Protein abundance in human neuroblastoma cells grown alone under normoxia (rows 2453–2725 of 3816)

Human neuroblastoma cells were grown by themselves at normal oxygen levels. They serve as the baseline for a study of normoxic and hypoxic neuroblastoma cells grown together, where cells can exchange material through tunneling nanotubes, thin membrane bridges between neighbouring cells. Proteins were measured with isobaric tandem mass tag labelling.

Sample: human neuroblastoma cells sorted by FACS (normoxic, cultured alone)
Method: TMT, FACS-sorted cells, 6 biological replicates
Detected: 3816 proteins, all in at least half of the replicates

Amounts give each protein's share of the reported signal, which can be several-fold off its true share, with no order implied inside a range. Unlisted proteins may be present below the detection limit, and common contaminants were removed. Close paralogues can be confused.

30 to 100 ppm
ABCB7
ACOT9
ADD2
ADISSP
ADO
AGFG1
AGO2
ALG5
ANO6
ARFGAP2
ARL6IP1
ARPC5L
ATCAY
BCL2L13
BRCC3
BRD2
C11orf98
C8orf82
CASC3
CCDC12
CDK12
CHD1
CHP1
CIAO1
CNTFR
COX6B1
CRYZL1
CSRP2
CUX1
CYB5B
DAP
DAXX
DBT
DCUN1D1
DDX41
DDX49
DIDO1
ECE1
ELAVL2
EXOC5
EXOSC7
FAM114A1
FAM177A1
FAU
FKBP9
GALK1
GDAP1L1
GIPC1
GNAI1
GNPNAT1
GSTZ1
GTF2A2
GTF2B
GTF2E1
HDAC1
HEXIM1/HEXIM2
HLA-A
HMG20A
HMGN1
HSBP1
IKBKB
INTS12
LAMTOR3
LPIN1
LSM3
LZIC
MAGT1
MAP7D1
MAPK14
MAPK3
MAPK8
MAPRE3
MCU
ME1
MEAF6
METAP1
MFN2
MGME1
MGMT
MRPL17
MRPL18
MRPL21
MRPL30
MRPL40
MRPL44
MRPS2
MRPS28
MRPS34
MRPS6
MRPS9
MTA3
MTOR
MYCN
NARS2
NCDN
NDUFA8
NDUFV2
NFXL1
NOB1
NR2C2AP
OGA
ORC6
PAXX
PBX1
PCYT2
PDXP
PEF1
PIGS
PLCB3
PLS3
PML
POP7
PPM1B
PRIM1
PSMG2
RAB39A
RAB4A
RAB5A
RABL3
RB1
RBBP6
RCN3
RFC1
RHOT2
RIC8A
RNASEH1
SARM1
SCD
SDC2
SEL1L
SIGMAR1
SNAP25
SNAP29
SNRPB2
SNX4
SSBP2/SSBP3/SSBP4
STK4
STOM
STRN
TARS2
TBC1D23
TBCC
TERF2
TERF2IP
THOC5
TK1
TLE3
TMEM165
TMEM30A
TMEM33
TMSB10
TMX3
TOR1AIP2
TP53I11
TRAPPC3
TRMT112
TRMT5
TTC27
TXNDC17
UBE2H
UBE3A
UBLCP1
UBQLN4
USP13
USP47
WASL
WDFY1
WDR11
WDR44
WDR70
YARS2
YIPF5
YTHDC1
YTHDF1
YY1
ZC3H4
ZCCHC8
ZFPL1
ZMAT2
ZNF148

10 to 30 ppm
AARS2
AFDN
AKAP8L
ARFGEF2/ARFGEF1
BABAM2
BAZ2A
BUD13
CAMLG
CDIPT
CHID1
CIAO2B
COA4
CREB1
CRYBG3
DDA1
DHX37
DUS3L
ECH1
EDEM3
EIF1AD
EIPR1
ERGIC3
FASTKD2
FOXK2
GEMIN4
GINS1
GNAQ
GNB4
GOPC
GPATCH4
GPN1
GRIPAP1
HSF1
IMP3
LANCL1
LRRC41
LSM7
MAD1L1
MAP1LC3A
MAP3K7
MGST3
MIER1
MLH1
MPRIP
MRPL28
MRPL55
MRPS18A
MSH3
MYCBP
NSD3
OSBPL3
OTULINL
PALM
PGM1
PITRM1
PPM1F
PPP1R7
PPP4R3B
PRKAR2A
PRPF38A
RAB2B
RAB35
RAF1
RBMS1
RBMXL1
RPF1
RRAS2
RSBN1L
RSL24D1
SCYL1
SEC16A
SEC61G
SF3B5
SIRT1
SLBP
SLC1A5
SLC25A22
SLC35B2
SLC35F6
SOAT1
STAG1
STAMBP
TLK2
TMCO1
TMEM97
TMT1A
TRIM33
UQCRH
VPS11
WIPF1
ZCRB1
ZFAND5
ZMYM4